# Homo sapiens RAB21, Ras-related protein Rab-21 [Q9UL25] (entries 1 to 268 of 1073)

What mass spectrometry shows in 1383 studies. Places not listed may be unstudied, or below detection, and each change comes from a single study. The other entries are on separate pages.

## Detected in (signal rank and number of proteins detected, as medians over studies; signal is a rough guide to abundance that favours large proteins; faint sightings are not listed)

  1411H cells  no. 130 of 2100 (1 study)
  brain organoids (Homo sapiens with Oropouche virus)  no. 390 of 5200 (1 study)
  LGG275 astrocytoma cells  no. 420 of 5300 (1 study)
  2-cell embryo  no. 480 of 6100 (1 study)
  germinal vesicle oocytes  no. 480 of 6000 (1 study)
  MKN45 cells  no. 320 of 2400 (1 study)
  pancreatic cancer cell lines  no. 390 of 3500 (1 study)
  CD4+ CAR-T cells  no. 510 of 5100 (1 study)
  neutrophils  no. 400 of 3100 (4 studies, 330 to 1300)
  myospheres  no. 360 of 2500 (1 study)
  Flp-In T-REx 293 cells  no. 680 of 8300 (1 study)
  MFM223 and MDA-MB-231 cells  no. 640 of 6900 (1 study)
  retinal pigment epithelium  no. 680 of 7100 (1 study)
  limbal epithelial stem cells  no. 520 of 4100 (1 study)
  Ewing sarcoma cells  no. 700 of 7300 (1 study)
  MDA-MB-415 cells  no. 540 of 4000 (1 study)
  blood neutrophils  no. 510 of 3500 (10 studies, middle half 440 to 660)
  OV231 cells  no. 730 of 7200 (1 study)
  PEO1 cells  no. 690 of 6300 (1 study)
  microglia  no. 760 of 7200 (1 study)
  iris  no. 470 of 2800 (1 study)
  head and neck squamous cell carcinoma tumor  no. 860 of 9200 (1 study)
  thoracic aorta  no. 740 of 6800 (1 study)
  AC16 cells  no. 720 of 6500 (2 studies, 530 to 910)
  neural stem cells  no. 840 of 8400 (2 studies, 730 to 940)
  gingival fibroblasts (Homo sapiens with Human alphaherpesvirus 1)  no. 660 of 5200 (1 study)
  induced hepatocytes  no. 720 of 5900 (1 study)
  interventricular septum  no. 700 of 5400 (1 study)
  lens  no. 300 of 980 (1 study)
  QBI-293 cells  no. 810 of 7000 (1 study)
  adipocytes  no. 590 of 3700 (2 studies, 500 to 690)
  iPSC-derived cortical neurons  no. 720 of 5500 (2 studies, 570 to 880)
  NUGC-4 cells  no. 480 of 2300 (1 study)
  SK-MEL-147 cells  no. 900 of 8000 (1 study)
  amniotic fluid cells  no. 530 of 2700 (1 study)
  Ishikawa cells  no. 760 of 5400 (2 studies, 520 to 1000)
  pancreatic ductal adenocarcinoma xenograft (Homo sapiens with Mus musculus)  no. 550 of 2800 (1 study)
  NCI-H660 cells  no. 1000 of 9500 (1 study)
  A673 cells  no. 810 of 5900 (2 studies, 620 to 1000)
  EA.hy926 cells  no. 940 of 7900 (2 studies, 720 to 1200)
  mature monocyte-derived dendritic cells (Homo sapiens with human herpesvirus 2)  no. 660 of 3800 (1 study)
  HFE145 cells  no. 530 of 2400 (1 study)
  SU-DIPGXIII cells  no. 550 of 2600 (1 study)
  HBLAK cells  no. 530 of 2400 (1 study)
  Calu-3 cells  no. 940 of 7400 (2 studies, 750 to 1100)
  jejunal enteroids  no. 900 of 6700 (1 study)
  NCI-H292 cells  no. 850 of 6000 (1 study)
  glioma stem cells  no. 930 of 7000 (3 studies, 760 to 4600)
  LX-2 cells  no. 950 of 7300 (2 studies, 800 to 1100)
  OSU-CLL cells  no. 320 of 840 (1 study)
  colorectal cancer organoids  no. 760 of 4600 (4 studies, 440 to 2400)
  CD8+ CAR-T cells  no. 900 of 6400 (1 study)
  patient-derived tumoroids  no. 920 of 6600 (1 study)
  infected red blood cells (Plasmodium falciparum with Homo sapiens)  no. 500 of 1900 (1 study)
  left ventricle  no. 810 of 5000 (5 studies, 590 to 1500)
  SK-MEL-2 cells  no. 930 of 6600 (1 study)
  substantia nigra  no. 810 of 5000 (2 studies, 290 to 1300)
  A549 cells (Homo sapiens with Influenza B virus)  no. 840 of 5300 (1 study)
  ABC-1 cells  no. 670 of 3300 (1 study)
  placenta barrier model  no. 980 of 7000 (1 study)
  A431 cells  no. 920 of 6200 (4 studies, 850 to 1400)
  SW1710 cells  no. 590 of 2500 (1 study)
  A375R cells  no. 890 of 5600 (1 study)
  BLM cells  no. 1000 of 7700 (1 study)
  HEK293T cells (Homo sapiens with Severe acute respiratory syndrome coronavirus 2)  no. 860 of 5200 (1 study)
  LS180 cells  no. 1200 of 11000 (1 study)
  monocyte-derived macrophages  no. 850 of 5000 (8 studies, middle half 670 to 1000)
  MDA-MB-231-LM2 cells  no. 900 of 5600 (1 study)
  monocyte-derived mature dendritic cells (Homo sapiens with Human alphaherpesvirus 2)  no. 750 of 3900 (1 study)
  Calu-3 cells (Homo sapiens with Severe acute respiratory syndrome coronavirus 2)  no. 1000 of 7400 (4 studies, 570 to 2900)
  pancreatic cancer cells  no. 970 of 6300 (3 studies, 670 to 1400)
  left atrium  no. 890 of 5300 (1 study)
  brainstem  no. 780 of 4000 (1 study)
  SU.86.86 cells  no. 1100 of 7900 (1 study)
  skin organoid epidermis  no. 1000 of 7100 (1 study)
  OVCAR-3 cells  no. 1200 of 8700 (2 studies, 1100 to 1200)
  liver metastasis  no. 1000 of 7000 (1 study)
  adrenal gland  no. 990 of 6300 (3 studies, 750 to 1200)
  CaOV3 cells  no. 890 of 5000 (1 study)
  OV81.2 cells  no. 1100 of 7200 (1 study)
  RERF-LC-KJ cells  no. 720 of 3300 (1 study)
  COR-L24 cells  no. 1200 of 8500 (1 study)
  jejunal enterocytes  no. 1000 of 6200 (1 study)
  articular chondrocytes  no. 800 of 4000 (2 studies, 440 to 1200)
  monocyte-derived mature dendritic cells (Homo sapiens with Human alphaherpesvirus 1)  no. 800 of 3900 (1 study)
  blood  no. 750 of 3400 (1 study)
  trophectoderm-like cells  no. 1200 of 8600 (1 study)
  LPS141 cells  no. 1000 of 6600 (1 study)
  RD cells  no. 1100 of 7700 (2 studies, 980 to 1300)
  PSN1 cells  no. 1200 of 8900 (1 study)
  H441 cells  no. 1100 of 7600 (3 studies, 1100 to 2100)
  BEAS-2B cells  no. 940 of 5100 (2 studies, 890 to 990)
  KMS-34 cells  no. 900 of 4700 (1 study)
  perirhinal cortex  no. 930 of 4900 (1 study)
  cultured cancer cells  no. 1200 of 8300 (1 study)
  stratum corneum  no. 790 of 3500 (1 study)
  NBL-S cells  no. 840 of 3900 (1 study)
  THP-1 macrophages  no. 930 of 4800 (9 studies, middle half 770 to 1100)
  VM-Cub-1 cells  no. 660 of 2400 (1 study)
  NLF cells  no. 810 of 3600 (1 study)
  KM12C cells  no. 1100 of 6800 (1 study)
  Huh1 cells  no. 1000 of 5900 (2 studies)
  SCC-25 cells  no. 780 of 3300 (1 study)
  hepatic stellate cells  no. 1100 of 6400 (1 study)
  OMM2.3 cells  no. 780 of 3300 (1 study)
  neural progenitor cells  no. 1100 of 6500 (4 studies, 560 to 1400)
  heart  no. 720 of 2800 (5 studies, 500 to 860)
  lung alveoli  no. 570 of 1700 (1 study)
  dermal fibroblasts  no. 1000 of 5700 (9 studies, middle half 930 to 1100)
  BxPC-3 cells  no. 800 of 3400 (2 studies)
  SQ20B cells  no. 780 of 3200 (1 study)
  HCC1937 cells  no. 880 of 4100 (1 study)
  macrophages  no. 830 of 3600 (2 studies, 650 to 1000)
  HEK293 Flp-In cells  no. 1300 of 8400 (1 study)
  A549 cells (Homo sapiens with Influenza A virus)  no. 1200 of 7100 (4 studies, 1100 to 2700)
  vertebra  no. 1100 of 5700 (1 study)
  monocytes (Homo sapiens with Zika virus)  no. 740 of 2800 (1 study)
  low-density neutrophils  no. 800 of 3200 (1 study)
  HK-2 cells  no. 950 of 4600 (2 studies, 570 to 1300)
  platelets  no. 810 of 3300 (6 studies, 580 to 1100)
  QH cells  no. 840 of 3500 (1 study)
  mature monocyte-derived dendritic cells  no. 870 of 3800 (1 study)
  monocyte-derived mature dendritic cells  no. 880 of 3900 (1 study)
  intermediate monocytes  no. 910 of 4100 (1 study)
  cerebral cortex  no. 1000 of 5500 (5 studies, 940 to 2300)
  type 2 skeletal muscle fibers  no. 620 of 1900 (1 study)
  KM12SM cells  no. 1200 of 6700 (1 study)
  femoral artery  no. 860 of 3600 (1 study)
  right ventricle myocardium  no. 730 of 2600 (1 study)
  liver sinusoidal endothelial cells  no. 1200 of 6800 (1 study)
  melanoma  no. 1200 of 7300 (3 studies, 770 to 1700)
  PC-3 cells  no. 1100 of 5800 (10 studies, middle half 860 to 1400)
  iPSC-derived midbrain dopaminergic neurons  no. 1200 of 6800 (2 studies, 720 to 1600)
  AGS cells  no. 1000 of 5300 (3 studies, 890 to 1100)
  CD8+ T cells  no. 770 of 2900 (1 study)
  iPSC-derived macrophages  no. 960 of 4500 (4 studies, 110 to 1800)
  skin mast cells  no. 770 of 2900 (1 study)
  oral squamous cell carcinoma  no. 970 of 4600 (1 study)
  MCF-7 cells  no. 980 of 4600 (33 studies, middle half 860 to 1200)
  induced neurons  no. 1200 of 6400 (5 studies, 770 to 2900)
  HCCLM3 cells  no. 1100 of 5800 (1 study)
  leukemic stem/progenitor cells  no. 1300 of 7800 (1 study)
  22Rv1 cells  no. 1000 of 5100 (9 studies, middle half 690 to 1700)
  pelvis  no. 1100 of 5400 (1 study)
  SaOS-2 cells  no. 1100 of 5400 (2 studies, 790 to 1300)
  lung adenocarcinoma cells  no. 1200 of 7100 (2 studies, 800 to 1700)
  cultured adipocytes  no. 1100 of 6000 (1 study)
  HMy2.C1R cells  no. 1300 of 7700 (1 study)
  stem cell-derived cardiomyocyte aggregates  no. 920 of 4000 (1 study)
  BE(2)-C cells  no. 1100 of 5400 (2 studies, 840 to 1300)
  bone marrow stromal stem cells  no. 890 of 3700 (1 study)
  JHOC-5 cells  no. 1200 of 6900 (2 studies, 920 to 1500)
  AMO-1 cells  no. 1100 of 5300 (1 study)
  MM.1S cells  no. 1100 of 5600 (8 studies, middle half 990 to 2600)
  PC-3 and PC-3M cells  no. 760 of 2600 (1 study)
  glioblastoma stem cells  no. 800 of 2900 (2 studies, 730 to 880)
  amnion  no. 690 of 2100 (1 study)
  293T cells (Homo sapiens with Severe acute respiratory syndrome coronavirus 2)  no. 1300 of 7600 (1 study)
  SW1463 cells  no. 1400 of 8600 (1 study)
  LN-229 cells  no. 800 of 2900 (1 study)
  Huh7 cells  no. 1300 of 7000 (12 studies, middle half 1000 to 1600)
  OECM-1 cells  no. 1200 of 6700 (1 study)
  right atrium  no. 1100 of 5200 (2 studies, 890 to 1300)
  enteroids  no. 1200 of 6300 (1 study)
  double-positive cells  no. 1100 of 5800 (1 study)
  low-grade serous ovarian carcinoma cell lines  no. 1100 of 5500 (1 study)
  glomeruli  no. 940 of 3800 (2 studies, 760 to 1100)
  T47D cells  no. 990 of 4300 (8 studies, middle half 920 to 1200)
  iPSC-derived dopaminergic neurons  no. 1400 of 8800 (1 study)
  HSMM-C3 cells  no. 990 of 4100 (1 study)
  iPSC-derived cardioids  no. 1000 of 4600 (1 study)
  LS1034 cells  no. 1400 of 7900 (1 study)
  brain  no. 1100 of 4700 (5 studies, 550 to 1600)
  muscle-tendon tissue  no. 850 of 3000 (1 study)
  T24 cells  no. 1200 of 5700 (3 studies, 1100 to 1600)
  MCF7 and T47D cells  no. 1300 of 7400 (1 study)
  glioblastoma cells  no. 1100 of 5000 (6 studies, 870 to 2100)
  placental villi (Homo sapiens with Zika virus)  no. 890 of 3200 (1 study)
  HFFF-TERT fibroblasts (Homo sapiens with human cytomegalovirus)  no. 1200 of 5800 (1 study)
  soleus muscle  no. 1100 of 4700 (2 studies, 810 to 1300)
  KBM-7 cells  no. 1400 of 7500 (1 study)
  lymphoma cell lines  no. 1500 of 9100 (1 study)
  LS174T cells  no. 1100 of 4700 (2 studies, 610 to 1600)
  cardiac organoids  no. 1100 of 5200 (2 studies, 1100 to 1200)
  prostate cancer cells  no. 1300 of 7100 (3 studies, 1200 to 1300)
  glomerulus  no. 680 of 1900 (3 studies, 600 to 1600)
  NT2 cells  no. 1200 of 6100 (2 studies, 1100 to 1400)
  T-REx-293 cells  no. 1300 of 7100 (2 studies, 1100 to 1600)
  iPSC-derived neurons  no. 1300 of 6800 (6 studies, 1200 to 2300)
  U251 cells  no. 1200 of 5400 (3 studies, 940 to 1800)
  Jurkat cells  no. 1200 of 5900 (18 studies, middle half 1000 to 1600)
  pancreatic stellate cells  no. 1000 of 4200 (1 study)
  jejunal mucosa  no. 1300 of 6400 (1 study)
  mature monocyte-derived dendritic cells (Homo sapiens with human herpesvirus 1)  no. 980 of 3800 (1 study)
  placental villi  no. 910 of 3200 (1 study)
  H1299 cells  no. 1400 of 7300 (3 studies, 1000 to 1700)
  hepatocyte-like cells  no. 920 of 3300 (1 study)
  white matter  no. 900 of 3100 (4 studies, 560 to 1400)
  NCI-H929 cells  no. 1500 of 8500 (1 study)
  organotypic epidermis  no. 1300 of 6700 (1 study)
  skin tumor  no. 1300 of 6500 (1 study)
  red blood cells  no. 480 of 880 (2 studies, 390 to 580)
  blastocyst  no. 1200 of 5800 (1 study)
  DKFZ-BT66 cells  no. 1200 of 5700 (1 study)
  B-ALL cells  no. 690 of 1800 (1 study)
  HSC-6 cells  no. 920 of 3200 (1 study)
  HT-29 cells  no. 1400 of 7100 (6 studies, 1000 to 1600)
  oocytes  no. 710 of 1900 (1 study)
  olfactory bulb  no. 900 of 3000 (2 studies, 790 to 1000)
  ovarian tumor  no. 1400 of 7300 (3 studies, 1300 to 1700)
  neurons  no. 1200 of 5800 (1 study)
  NCI-H23 cells  no. 1200 of 5400 (2 studies, 1100 to 1300)
  bone marrow mesenchymal stromal cells  no. 1100 of 4800 (2 studies, 940 to 1300)
  SK-N-BE(2)-C cells  no. 1100 of 4700 (1 study)
  prostate cancer organoids  no. 1400 of 7100 (1 study)
  fibroblasts (Homo sapiens with human cytomegalovirus)  no. 1300 of 6600 (1 study)
  BPH1 cells  no. 660 of 1600 (1 study)
  293T cells  no. 1200 of 5400 (2 studies, 1200 to 1300)
  entorhinal cortex  no. 1100 of 4800 (1 study)
  RH36 cells  no. 1100 of 4300 (1 study)
  skull  no. 1100 of 4200 (2 studies, 900 to 1200)
  TT cells  no. 1500 of 8100 (1 study)
  epidermis  no. 790 of 2300 (3 studies, 750 to 1400)
  adipose tissue mast cells  no. 900 of 3000 (1 study)
  meibomian gland carcinoma cells  no. 1000 of 3800 (1 study)
  intestinal organoid monolayers (Homo sapiens with microbial community)  no. 1300 of 6300 (1 study)
  patient-derived glioblastoma cells  no. 1100 of 4100 (1 study)
  ACHN cells  no. 980 of 3400 (1 study)
  semen  no. 710 of 1800 (1 study)
  Tig120 fibroblasts  no. 980 of 3500 (1 study)
  DKFZ-BT40 cells  no. 1300 of 5600 (1 study)
  HEK293 cells  no. 1300 of 6000 (47 studies, middle half 1100 to 1700)
  CA1 region of hippocampus  no. 1200 of 5300 (1 study)
  SKOV3-IP1 cells  no. 1300 of 6300 (1 study)
  subcutaneous adipose tissue  no. 1100 of 3900 (3 studies, 490 to 1400)
  Huh7 cells (Homo sapiens with SARS coronavirus)  no. 1400 of 6500 (1 study)
  pheochromocytoma cells  no. 1000 of 3600 (1 study)
  iPSC-derived astrocytes  no. 1400 of 6800 (4 studies, 1200 to 1800)
  HFF-1 cells (Homo sapiens with Human betaherpesvirus 5)  no. 1200 of 5100 (1 study)
  decidua  no. 740 of 1900 (1 study)
  telencephalic organoids  no. 1300 of 5900 (1 study)
  cerebellum  no. 1000 of 3700 (5 studies, 700 to 1900)
  colon cancer cells  no. 1300 of 6100 (1 study)
  SK-OV-3 cells  no. 1100 of 4400 (4 studies, 510 to 1400)
  skull bone marrow  no. 1100 of 4300 (1 study)
  SNU-387 cells  no. 1400 of 6300 (2 studies, 1300 to 1400)
  carotid artery  no. 800 of 2200 (1 study)
  medulla oblongata  no. 930 of 2900 (1 study)
  A549 cells (Homo sapiens with Human adenovirus C serotype 5)  no. 1300 of 5600 (1 study)
  blood platelets  no. 880 of 2600 (4 studies, 430 to 1300)
  gingival crevicular fluid  no. 520 of 880 (1 study)
  occipital artery  no. 1100 of 4200 (1 study)
  urothelial tumoroids  no. 1100 of 3800 (1 study)
  ML-2 cells  no. 1300 of 5800 (1 study)
  hTERT-BJ-5ta fibroblasts  no. 840 of 2300 (1 study)
  mitral valve  no. 950 of 3000 (1 study)
  KARPAS-45 cells  no. 1000 of 3400 (1 study)
  synovial fibroblasts  no. 1400 of 6000 (1 study)
  kidney tubulointerstitium  no. 1400 of 6800 (1 study)
  Ramos cells  no. 1200 of 4500 (5 studies, 980 to 1700)
  DLD-1 cells  no. 1100 of 4200 (8 studies, middle half 1000 to 1400)
  Huh7 cells (Homo sapiens with MERS coronavirus)  no. 1500 of 6900 (1 study)
  Caki-2 cells  no. 800 of 2100 (2 studies, 580 to 1000)
  RPMI-8226 cells  no. 1400 of 6200 (2 studies, 1300 to 1500)
  bronchial epithelial cells (Homo sapiens with Severe acute respiratory syndrome-related coronavirus)  no. 1300 of 5400 (1 study)
  HAP1 cells  no. 1500 of 7000 (12 studies, middle half 1300 to 1900)
  frontal cortex  no. 1100 of 3700 (5 studies, 680 to 1700)
  IMR-90 cells  no. 1500 of 7500 (1 study)